# I79_007259 (Huntingtin-interacting protein 1) in Cricetulus griseus

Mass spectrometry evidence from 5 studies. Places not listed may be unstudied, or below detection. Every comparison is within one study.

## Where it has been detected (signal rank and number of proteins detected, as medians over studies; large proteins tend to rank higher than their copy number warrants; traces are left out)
CHO-K1GS cells; #710 of 4700 (1 study)
CHO-K1 cells; #790 of 4400 (3 studies, 710 to 1200)
V79 cells; #1000 of 2200 (1 study)

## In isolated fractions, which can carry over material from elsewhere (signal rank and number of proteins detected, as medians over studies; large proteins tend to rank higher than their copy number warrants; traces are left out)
CHO cells, subcellular fractions pooled; #700 of 4600 (1 study)